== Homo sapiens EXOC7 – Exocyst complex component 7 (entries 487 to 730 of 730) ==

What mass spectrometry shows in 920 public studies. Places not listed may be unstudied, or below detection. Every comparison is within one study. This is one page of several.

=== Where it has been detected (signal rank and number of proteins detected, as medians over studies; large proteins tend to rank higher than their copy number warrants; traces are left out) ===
- differentiated neurons: #2200 of 3200 (1 study)
- MM.1S cells: #3100 of 6100 (6 studies, 2000 to 3800)
- JHOC-5 cells: #3200 of 6900 (2 studies, 2700 to 3800)
- OVSAHO cells: #2800 of 5000 (1 study)
- vertebra bone marrow: #2900 of 5400 (1 study)
- HepG2 cells: #3200 of 6700 (17 studies, middle half 2200 to 3400)
- KURAMOCHI cells: #2800 of 5100 (1 study)
- KARPAS-45 cells: #2300 of 3400 (1 study)
- ovarian carcinoma: #2600 of 4400 (1 study)
- colon goblet cells: #3300 of 6800 (1 study)
- OKF6/TERT1 cells: #2600 of 4100 (1 study)
- stratum corneum: #2400 of 3500 (1 study)
- jejunal enterocytes: #3100 of 6200 (1 study)
- hepatic progenitor cells: #2300 of 3400 (1 study)
- monocyte-derived mature dendritic cells (Homo sapiens with Human alphaherpesvirus 2): #2500 of 3900 (1 study)
- THP-1 cells (Homo sapiens with Semliki Forest virus): #2800 of 4900 (1 study)
- H1299 cells: #3500 of 7500 (2 studies, 3400 to 3600)
- right atrial appendage: #2500 of 3900 (1 study)
- Mast97 cells: #3800 of 8700 (1 study)
- mature monocyte-derived dendritic cells: #2500 of 3800 (1 study)
- DKFZ-BT66 cells: #3100 of 5700 (1 study)
- JeKo-1 cells: #3000 of 5500 (1 study)
- jejunal mucosa: #3300 of 6400 (1 study)
- monocyte-derived mature dendritic cells: #2500 of 3900 (1 study)
- peripheral blood leukemia cells: #3100 of 5700 (2 studies, 2900 to 3200)
- QH cells: #2400 of 3500 (1 study)
- RCC4 cells: #3300 of 6300 (1 study)
- substantia nigra: #2900 of 5000 (2 studies, 2900 to 3000)
- pelvis bone marrow: #3000 of 5500 (1 study)
- choroid plexus organoids: #3300 of 6300 (1 study)
- mature monocyte-derived dendritic cells (Homo sapiens with human herpesvirus 2): #2600 of 3800 (1 study)
- occipital cortex: #2600 of 3800 (1 study)
- NCI-H1975 cells: #3700 of 7900 (1 study)
- LS174T cells: #3200 of 6000 (1 study)
- vertebra: #3100 of 5700 (1 study)
- iPSC-derived cardiomyocyte differentiation culture: #2800 of 4400 (1 study)
- SK-MEL-147 cells: #3700 of 8000 (1 study)
- EBC-1 cells: #3500 of 7100 (1 study)
- MUTZ-3 cells: #2700 of 4200 (1 study)
- pelvis: #3100 of 5400 (1 study)
- intermediate monocytes: #2700 of 4100 (1 study)
- VL-17A cells: #3300 of 6100 (1 study)
- lung tumor: #3200 of 5900 (2 studies, 1900 to 4600)
- transplanted colon organoids: #2900 of 4700 (1 study)
- LGG275 astrocytoma cells: #3100 of 5300 (1 study)
- myocardium: #3300 of 6000 (1 study)
- trophectoderm-like cells: #4000 of 8600 (1 study)
- urinary bladder: #2900 of 4600 (1 study)
- liver metastasis: #3600 of 7000 (1 study)
- AsPC-1 cells: #3100 of 5300 (2 studies, 2600 to 3700)
- Capan-2 cells: #3000 of 4900 (1 study)
- colorectal tumor: #3900 of 8000 (2 studies, 3700 to 4000)
- liver: #3100 of 5200 (8 studies, middle half 2800 to 3500)
- SiHa cells (Homo sapiens with Human papillomavirus type 16): #2700 of 3900 (1 study)
- RPTEC/TERT1 cells: #2700 of 4000 (1 study)
- monocyte-derived mature dendritic cells (Homo sapiens with Human alphaherpesvirus 1): #2700 of 3900 (1 study)
- A431 cells: #3800 of 7900 (3 studies, 2900 to 3900)
- interventricular septum: #3200 of 5400 (1 study)
- LNCaP cells: #3500 of 6300 (5 studies, 2400 to 3600)
- KCNR cells: #4100 of 8700 (1 study)
- N/TERT-1 keratinocytes: #3600 of 6900 (1 study)
- LUHMES cells: #3000 of 4700 (2 studies, 2300 to 3700)
- BLM cells: #3900 of 7700 (1 study)
- 143B cells: #3000 of 4500 (1 study)
- DKFZ-BT40 cells: #3300 of 5600 (1 study)
- BE(2)-C cells: #3800 of 7400 (1 study)
- A549-ACE2 cells (Homo sapiens with Severe acute respiratory syndrome-related coronavirus): #3400 of 5700 (1 study)
- THP-1 macrophages: #3300 of 5600 (3 studies, 1100 to 3500)
- heart: #2900 of 4400 (1 study)
- MEG-01 cells: #3800 of 7300 (2 studies, 3600 to 4100)
- skull bone marrow: #3000 of 4300 (1 study)
- CD4+ CAR-T cells: #3200 of 5100 (1 study)
- AML blasts: #3500 of 5800 (2 studies, 3200 to 3700)
- germinal vesicle oocytes: #3500 of 6000 (1 study)
- colorectal adenoma: #3600 of 6300 (2 studies, 3600 to 3700)
- OPM-2 cells: #4100 of 8100 (1 study)
- HCT-15 cells: #3400 of 5400 (1 study)
- RPMI-8226 cells: #3600 of 6200 (2 studies, 2900 to 4300)
- brain organoids (Homo sapiens with Oropouche virus): #3400 of 5200 (1 study)
- pluripotent stem cells: #3500 of 5600 (1 study)
- skull: #3400 of 5100 (1 study)
- ES-2 cells: #3300 of 4800 (1 study)
- NT2-D1 cells: #3300 of 4800 (1 study)
- SEM cells: #4300 of 8100 (1 study)
- colon cancer cells: #3700 of 6100 (1 study)
- HPNE cells: #3400 of 4900 (1 study)
- PEO1 cells: #3800 of 6300 (1 study)
- head and neck squamous cell carcinoma tumor: #4600 of 9200 (1 study)
- CD4+ T cells: #4300 of 7700 (2 studies, 3200 to 5300)
- HEL cells: #3600 of 5500 (1 study)
- OV231 cells: #4200 of 7200 (1 study)
- A375R cells: #3700 of 5600 (1 study)
- OE33 cells: #3700 of 5500 (1 study)
- HMy2.C1R cells: #4400 of 7700 (1 study)
- 2-cell embryo: #3900 of 6100 (1 study)
- CD8+ CAR-T cells: #4000 of 6400 (1 study)
- LP-1 cells: #4700 of 8100 (1 study)

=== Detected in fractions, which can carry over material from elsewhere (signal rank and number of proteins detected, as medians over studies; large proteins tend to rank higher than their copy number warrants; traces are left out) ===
- iPSC-derived motor neurons, synaptosomes: #120 of 3300 (1 study)
- fibroblasts, organelles: #780 of 6700 (1 study)
- ASC52telo cells, extracellular vesicles: #580 of 3700 (1 study)
- fibroblasts, organelles (Homo sapiens with Murine respirovirus): #820 of 6700 (1 study)
- cerebral cortex, synaptoneurosomes: #760 of 5400 (1 study)
- seminal plasma, extracellular vesicles: #490 of 2200 (1 study)
- angular gyrus, sarkosyl-insoluble fraction: #930 of 7500 (1 study)
- HEK293 cells, polysome fractions 9-10: #630 of 2900 (1 study)
- HEK293 cells, polysome fractions 11-20: #580 of 2300 (1 study)
- Expi293F cells, extracellular vesicles: #650 of 2900 (1 study)
- HEK293T cells, extracellular vesicles: #840 of 4200 (1 study)
- MCF-7 cells, extracellular vesicles: #600 of 2100 (1 study)
- SHEP21N cells, membranes: #750 of 3200 (1 study)
- spinal cord, synaptoneurosomes: #1000 of 5500 (1 study)
- iPSC-derived cortical neurons, insoluble fraction: #800 of 3200 (1 study)
- iPSC-derived astrocytes, extracellular vesicles: #760 of 2700 (1 study)
- PC-3 cells, membranes: #1000 of 4600 (1 study)
- fibroblasts, nucleus: #1300 of 6600 (1 study)
- fibroblasts, nucleus (Homo sapiens with Murine respirovirus): #1300 of 6600 (1 study)
- metastatic melanoma tissue, extracellular vesicles: #1300 of 6000 (1 study)
- Jurkat cells, extracellular vesicles: #1200 of 4600 (1 study)
- RPE1 cells, chromatin: #1200 of 4600 (1 study)
- IMR-90 cells, insoluble fraction: #1600 of 7300 (1 study)
- cerebral cortex, microvessels: #1500 of 6100 (1 study)
- foreskin fibroblasts, cytoplasm: #1500 of 5900 (1 study)
- engineered vascular tissue, soluble extract: #1800 of 8100 (1 study)
- glioblastoma cells, mitochondria-associated membranes: #1800 of 7500 (1 study)
- LAPC-4 cells, extracellular vesicles: #1700 of 5600 (1 study)
- A549 cells, early endosomes (Homo sapiens with Influenza A virus): #2100 of 7400 (1 study)
- engineered vascular tissue, ECM-enriched extract (guanidine): #2300 of 7800 (1 study)

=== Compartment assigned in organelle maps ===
- cytosol, including cytoskeleton: HCC827 cells, NCI-H322 cells, U251 cells
- plasma membrane: HFFF2 cells, A549 cells

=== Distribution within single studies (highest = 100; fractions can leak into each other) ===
- hepatic stellate cells 100, liver sinusoidal endothelial cells 83, Kupffer cells 32
- Kasumi-1 cells 100, KG-1a cells 98, KG-1 cells 95, SET-2 cells 92, down to MM1 cells 19
- TALL-104 cells 100, REH cells 63, COG-LL-317 cells 62, CCRF-HSB-2 cells 61, down to ALL-PO cells 21
- TT cells 100, COR-L24 cells 57, KYSE-270 cells 51, SU.86.86 cells 40
- fractions of trophectoderm stem cells: extracellular vesicles 100, whole 43, nanovesicles 41
- MIA PaCa-2 cells 100, Panc 10.05 cells 53, SW1990 cells 50, PANC-1 cells 49, down to AsPC-1 cells 18
- SNU-182 cells 100, HuH-1 cells 91, PLC/PRF/5 cells 81, SNU-387 cells 75, down to PH5CH-LTm cells 43
- SK-OV-3 cells 100, CaOV3 cells 90, NIH:OVCAR-3 cells 87, JHOC-5 cells 77, down to ES-2 cells 48
- fractions of neural stem cells: cytosol 100, whole 81, nucleus 35

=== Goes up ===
- 6 Gy irradiation (48 h) vs untreated, in PBRM1 knockout cells — human 1BR3-hTERT immortalized fibroblasts — 1.3× (n=2)
- BT-549 triple-negative breast cancer cells vs non-tumorigenic MCF-10A cells — human BT-549 breast cancer cells vs human MCF-10A breast epithelial cells — 7.2× (n=9)
- SARS-CoV-2 infection (24 h) vs mock — human Calu-3 cells — 1.6× (n=3)
- cortical organoids (IDMA medium) vs undifferentiated iPSCs — 10-week cortical organoids differentiated from human induced pluripotent stem cells vs human induced pluripotent stem cells (UCLiOO017-A-1 line) — 1.7× (n=3)
- Barrett's esophagus vs normal esophagus — esophageal biopsies from humans — 4.1× (n=5)
- TGFB1 (10 ng/mL, 48 h) vs untreated — human HCCLM3 hepatocellular carcinoma cells — 1.8× (n=3)
- chronic heat stress 39 °C for 4 days vs 37 °C, Hsp90α knockout — human HEK293T cells — 1.6× (n=3)
- TSPAN2 overexpression vs CD63 overexpression — extracellular vesicles from human HEK-293T cells — 2.3× (n=3)
- MG132 vs DMSO in complete medium — human HEK293T cells — 1.8× (n=4)
- MG132 vs DMSO in cysteine-free medium — human HEK293T cells — 1.6× (n=4)
- HNF4A DNA-binding domain deletion vs wild type, at day 9 — hepatic progenitor cells (day 9 of differentiation) derived from human embryonic stem cells — 1.9× (n=4)
- Ngn2-induced neurons (18 days) vs hiPSCs — human hiPSC-derived Ngn2-induced neurons vs human hiPSCs — 1.7× (n=2)
- day 12 vs day 0 of neuronal differentiation — H9 human embryonic stem cells differentiating into induced neurons by NGN2 induction — 1.3× (n=2)
- ATG12 knockout vs wild type — day-12 induced neurons derived from human H9 embryonic stem cells — 1.3× (n=3)
- day 40 neurons vs undifferentiated iPSCs — human iPSC-derived NGN2-induced glial-free excitatory neurons (igNeurons) differentiated from iPSCs — 1.5× (n=3)
- day 7 of neuronal induction vs undifferentiated iPSCs — human iPSC-derived cells carrying doxycycline-inducible NGN2, cultured feeder-free — 1.7× (n=3)
- day 14 of neuronal induction vs undifferentiated iPSCs — human iPSC-derived cells carrying doxycycline-inducible NGN2, cultured feeder-free — 1.9× (n=3)
- ML792 (400 nM, 48 h) vs DMSO vehicle — human ChiPS4 induced pluripotent stem cells — quantified only in ML792 48 h (n=4)
- day 10 of neuronal differentiation vs undifferentiated iPSCs — human KOLF2.1J iPSCs differentiated into neurons in culture — 1.6× (n=5)
- day 14 of neuronal differentiation vs undifferentiated iPSCs — human KOLF2.1J iPSCs differentiated into neurons in culture — 1.8× (n=5)
- day 21 of neuronal differentiation vs undifferentiated iPSCs — human KOLF2.1J iPSCs differentiated into neurons in culture — 1.8× (n=5)
- day 28 of neuronal differentiation vs undifferentiated iPSCs — human KOLF2.1J iPSCs differentiated into neurons in culture — 1.7× (n=5)
- day 9 of differentiation vs day 0 iPSCs — human Ff-I01 iPSCs differentiated into hepatocyte-like cells in 2D culture — 1.4× (n=3)
- differentiation day 4 (96 h) vs proliferating myoblasts (day -1) — immortalized human KM155C25 skeletal muscle satellite cells — 1.4× (n=3)
- hepatocellular carcinoma tumor vs adjacent non-tumor tissue — liver tissue from patients with hepatocellular carcinoma — 1.8× (n=124)
- day 15 of differentiation vs day 0, wild type — human LUHMES cells differentiated towards neurons in culture — 2.4× (n=3)
- palbociclib (7 days) vs DMSO, in serum-containing medium — human MDA-MB-231 breast cancer cells — 1.3× (n=2)
- MDA-MB-231 triple-negative breast cancer cells vs non-tumorigenic MCF-10A cells — human MDA-MB-231 breast cancer cells vs human MCF-10A breast epithelial cells — 12× (n=9)
- PC3 prostate cancer cells vs benign RWPE-1 cells, both in MEM — human PC3 prostate cancer cells vs human RWPE-1 benign prostate epithelial cells — 1.6× (n=3)
- day 8 vs day 0 of neuronal induction, 2D culture — human ReNcell neural stem cells differentiated into neurons — 1.6× (n=2)
- day 18 vs day 0 of neuronal induction, 2D culture — human ReNcell neural stem cells differentiated into neurons — 1.8× (n=2)
- day 8 vs day 0 of neuronal induction, 3D culture — human ReNcell neural stem cells differentiated into neurons — 1.4× (n=2)
- day 18 vs day 0 of neuronal induction, 3D culture — human ReNcell neural stem cells differentiated into neurons — 1.6× (n=2)
- differentiated vs undifferentiated, wild type — human SH-SY5Y neuroblastoma cells — 1.8× (n=3)
- 2% DMSO vs N2B27 medium without DMSO — human naive pluripotent stem cells differentiated in 2D culture toward trophectoderm — 1.6×

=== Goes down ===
- EBV infection (7 days) vs uninfected — primary B cells isolated from human peripheral blood and cultured — 1.4× (n=3)
- EBV infection (14 days) vs uninfected — primary B cells isolated from human peripheral blood and cultured — 1.5× (n=3)
- EBV infection (28 days) vs uninfected — primary B cells isolated from human peripheral blood and cultured — 1.5× (n=3)
- c9+FTLD-TDP vs healthy control — brain tissue from human donors — 2.8× (n=10)
- development group (neonates and infants) vs children and adults — brain microvessels isolated from post-mortem human cortex — 1.6× (n=10)
- cerebral amyloid angiopathy vs non-demented controls (Braak 0-3) — frontal cortex tissue homogenates from human donors — 1.5× (n=5)
- ATP6V1E1 knockdown vs non-targeting control — lysosomes isolated by Lyso-IP from human K562 CRISPRi cells (total lysosomal extract) — 2× (n=3)
- LNCaP prostate cancer cells vs benign RWPE-1 cells, both in MEM — human LNCaP prostate cancer cells vs human RWPE-1 benign prostate epithelial cells — 1.6× (n=3)
- fixed for 24 h (1) vs fresh — single human MDA cells — 1.8× (n=19)
- 100 nM crenolanib vs DMSO control — extracellular vesicles secreted by human MOLM-14 acute myeloid leukemia cells — 1.3× (n=3)
- 10 nM crenolanib plus 50 nM HPI-1 vs DMSO control — extracellular vesicles secreted by human MOLM-14 acute myeloid leukemia cells — 1.3× (n=3)

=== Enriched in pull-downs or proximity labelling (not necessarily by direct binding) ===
- APEX2-ILK induced vs not induced — streptavidin pull-downs of BN2-labeled proteins from human cells with doxycycline-inducible APEX2-ILK — quantified only in APEX2-ILK (n=3)
- TurboID-MCL1 pull-down vs TurboID-GFP alone — streptavidin pull-downs from human HCT116 cells expressing TurboID-MCL1 vs streptavidin pull-downs from human HCT116 cells expressing TurboID-GFP — quantified only in MCL1 bait (n=3)
- wild-type Sec61b pull-down vs control pull-down — Sec61b pull-downs from human HEK293 cells — 14× (n=2)
- wild-type Sec61b pull-down with ER stress-inducing drug vs control pull-down — Sec61b pull-downs from human HEK293 cells — 13× (n=2)
- wild-type iRhom2-3xHA pull-down vs GFP control — anti-HA immunoprecipitates from human HEK293 cells stably expressing GFP or HA-tagged mouse iRhom2 — quantified only in wild-type iRhom2 (n=3)
- APEX2-ULK1 vs APEX2 alone, both with non-targeting siRNA — APEX2 proximity-labelling streptavidin pull-downs from human HEK293 Flp-In T-REx cells — 3.8× (n=3)
- FAM134B BiCAP pull-down vs control vector pull-down — anti-GFP BiCAP pull-downs from human HEK293T cells co-expressing V1 and V2 constructs — 2.3× (n=3)
- FAM134B BiCAP pull-down vs control vector pull-down, both with Torin 1 — anti-GFP BiCAP pull-downs from human HEK293T cells co-expressing V1 and V2 constructs — 3.9× (n=3)
- Flag-UBL3 pull-down vs Flag empty vector — anti-FLAG pull-downs from human MDA-MB-231 cells — 13× (n=3)
- Flag-UBL3 pull-down vs Flag-UBL3 C113/114A mutant pull-down — anti-FLAG pull-downs from human MDA-MB-231 cells — 14× (n=3)
- StcE E447D pull-down vs unenriched lysate — StcE E447D mucin pull-downs from human SK-BR-3 breast cancer cell lysate vs human SK-BR-3 breast cancer cell lysate — 11× (n=3)
- SLAP-Flag pull-down vs control pull-down — anti-Flag pull-downs from human SW620 colorectal cancer cells — 3.4× (n=3)
- APEX2-ULK1 wild type vs APEX2 alone, both tethered to mitochondria — APEX2 proximity-labelling streptavidin pull-downs from human U2OS Flp-In T-REx cells expressing mitochondria-anchored FRB-FIS1 — 4× (n=3)

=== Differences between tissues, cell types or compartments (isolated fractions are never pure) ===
- late vs early endosomes, infected without amphotericin B — Homo sapiens A549 cells — 1.7× lower (n=3)
- density fraction 4 (endo-lysosomal-enriched EVs) vs fraction 1 (plasma membrane-enriched EVs) — extracellular vesicles isolated by density gradient from postmortem brain tissue of individuals with Alzheimer's disease — 2.8× higher (n=8)
- density fraction 8 vs fraction 1 — extracellular vesicles isolated by density gradient from postmortem brain tissue of individuals with Alzheimer's disease — 2.7× higher (n=5)
- milk fat globule membrane fraction vs intact milk fat globules — washed milk fat globules from human breast milk — 3.5× higher (n=12)
- cancer-associated fibroblasts vs cancer cell lines — Homo sapiens — 1.6× higher (n=3)
- nuclear vs cytoplasmic fraction, mock-infected — Homo sapiens foreskin fibroblasts — 2.6× lower (n=3)
- HUVECs vs iPSCs — Homo sapiens — 1.7× higher (n=3)
- MoVes vs small EVs — extracellular vesicles from human MDA-MB-231 breast cancer cells — 1.8× lower (n=3)
- nucleus vs whole cell input — human neural stem cells — 2.3× lower (n=4)
- nucleus vs cytosol — human neural stem cells — 2.9× lower (n=4)
- PC3 vs 22RV1 cells, both vehicle controls in full medium — Homo sapiens — 2.1× higher (n=2)
- RKO cells vs iPSCs — Homo sapiens — 1.6× higher (n=3)
- small extracellular vesicles vs cell lysate — human SW480 colorectal cancer cells — quantified only in SW480 sEV (n=3)
- large extracellular vesicles vs cell lysate — human SW480 colorectal cancer cells — quantified only in SW480 lEV (n=3)
- small extracellular vesicles vs cell lysate — human SW620 colorectal cancer cells — 8.3× higher (n=3)
- large extracellular vesicles vs cell lysate — human SW620 colorectal cancer cells — 4.9× higher (n=3)
- extracellular vesicles vs whole cell lysate — Homo sapiens trophectoderm stem cells — 2.5× higher (n=6)

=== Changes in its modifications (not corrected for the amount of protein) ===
- S243 phosphorylation (Q9UPT5): Salmonella infection (30 min) vs uninfected — human HCT116 cells — 2.8× lower (n=3)
- S250 phosphorylation (Q9UPT5): CT45 siRNA vs control siRNA, carboplatin — human 59M ovarian cancer cells — 2× lower (n=4)
- S250 phosphorylation (Q9UPT5): 30 min anti-IgM stimulation vs unstimulated, both with DMSO solvent — human BL-2 Burkitt lymphoma cells — 1.4× lower (n=2)
- S250 phosphorylation (Q9UPT5): CRP-XL (10 µg/ml, 5 min) vs resting — washed blood platelets from healthy adult volunteers — 2.3× lower (n=5)
- S250 phosphorylation (Q9UPT5): 10% serum (10 min) vs untreated — human cardiac myocytes (HCM) in culture — 1.9× lower (n=4)
- S250 phosphorylation (Q9UPT5): MRTX1257 (72 h) vs DMSO — human NCI-H358 lung cancer cells — 1.5× higher (n=4)
- S250 phosphorylation (Q9UPT5): 10% serum (10 min) vs untreated — human HaCaT cells — 2.7× lower (n=4)
- S250 phosphorylation (Q9UPT5): Salmonella infection (30 min) vs uninfected — human HCT116 cells — 2.9× lower (n=3)
- S250 phosphorylation (Q9UPT5): Salmonella infection for 2 h vs 30 min — human HCT116 cells — 1.7× higher (n=3)
- S250 phosphorylation (Q9UPT5): 14H SGK inhibitor vs DMSO, both with IGF1 — human HEK293 cells — 2× lower (n=3)
- S250 phosphorylation (Q9UPT5): 10% serum (10 min) vs untreated — human MIA PaCa-2 cells — 1.8× lower (n=4)
- S250 phosphorylation (Q9UPT5): 10% serum (10 min) vs untreated — human ML-1 cells — 1.9× lower (n=4)
- S250 phosphorylation (Q9UPT5): vvDD-IL2 vaccinia virus infection vs mock — human PANC-1 pancreatic carcinoma cells — 1.3× lower (n=4)
- S250 phosphorylation (Q9UPT5): DYRK1B-SFB overexpression (doxycycline, 36 h) vs DYRK1B control line — human RPE1 epithelial cells — 1.5× higher (n=2)
- S250 phosphorylation (Q9UPT5): 2 µM rosiglitazone vs solvent control — differentiated human SGBS adipocytes at day 12 — 1.6× lower (n=4)
- S250 phosphorylation (Q9UPT5): SCF (8 min) vs untreated — human skin-derived mast cells cultured from skin — 2.4× lower (n=3)
- S250 phosphorylation (Q9UPT5): SCF (30 min) vs untreated — human skin-derived mast cells cultured from skin — 1.8× lower (n=3)
- S250 phosphorylation (Q9UPT5): SCF (8 min) vs untreated — human skin-derived mast cells cultured from foreskin tissue — 2.4× lower (n=3)
- S250 phosphorylation (Q9UPT5): SCF (30 min) vs untreated — human skin-derived mast cells cultured from foreskin tissue — 1.8× lower (n=3)
- S250 phosphorylation (Q9UPT5): 4 days vs 0 min of differentiation — human pluripotent stem cells differentiating into cerebral organoids — 1.3× lower (n=4)
- S250 phosphorylation (Q9UPT5): LB-100 (4 µM, 12 h) vs untreated — human SW-480 colorectal adenocarcinoma cells — 1.7× higher (n=4)
- S250 phosphorylation (Q9UPT5): hypoxia and glucose deprivation vs normoxia and glucose-replete — human T24 bladder cancer cells — 2× lower (n=3)
- S283 phosphorylation (Q9UPT5): 10% serum (10 min) vs untreated — human DLD-1 cells — 6.2× lower (n=4)
- S283 phosphorylation (Q9UPT5): 10% serum (10 min) vs untreated — human ML-1 cells — 1.7× lower (n=4)
- S283 phosphorylation (Q9UPT5): cisplatin for 24 h vs untreated, V5 control cells — human OVCAR5 ovarian cancer cells — 4.4× lower (n=4)
- S283 phosphorylation (Q9UPT5): USP7 inhibitor (2 h) vs untreated — human retinal pigment epithelial cells — 1.4× higher (n=3)
- S283 phosphorylation (Q9UPT5): USP7 inhibitor (4 h) vs untreated — human retinal pigment epithelial cells — 2× higher (n=2)
- S283 phosphorylation (Q9UPT5): okadaic acid vs untreated — human retinal pigment epithelial cells — 1.5× higher (n=3)
- S283 phosphorylation (Q9UPT5): DYRK1B-SFB overexpression (doxycycline, 36 h) vs DYRK1B control line — human RPE1 epithelial cells — 1.3× higher (n=2)
- S283 phosphorylation (Q9UPT5): LB-100 (4 µM, 12 h) vs untreated — human SW-480 colorectal adenocarcinoma cells — 3.1× higher (n=4)